**ANO3, Anoctamin-3 in Homo sapiens**

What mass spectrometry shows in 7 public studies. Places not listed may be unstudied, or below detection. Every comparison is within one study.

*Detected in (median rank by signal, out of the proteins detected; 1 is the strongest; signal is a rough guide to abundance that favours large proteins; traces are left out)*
- substantia nigra; rank 2600 of 5000 (2 studies, 2200 to 2900)
- entorhinal cortex; rank 3100 of 4800 (1 study)
- mesenchymal stem cells; rank 4500 of 7500 (1 study)
- cerebral organoids; rank 4800 of 7800 (1 study)
- prefrontal cortex; rank 5700 of 8500 (1 study)

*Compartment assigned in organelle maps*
- cytosol (UniProt gives cell membrane); NCI-H1568 cells

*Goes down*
- IFN-γ (24 h) vs no IFN-γ, both with negative control siRNA [human NCI-H1944 lung adenocarcinoma cells]: 1.4x (n=3)
- IFN-γ (48 h) vs no IFN-γ, both with negative control siRNA [human NCI-H1944 lung adenocarcinoma cells]: 1.9x (n=3)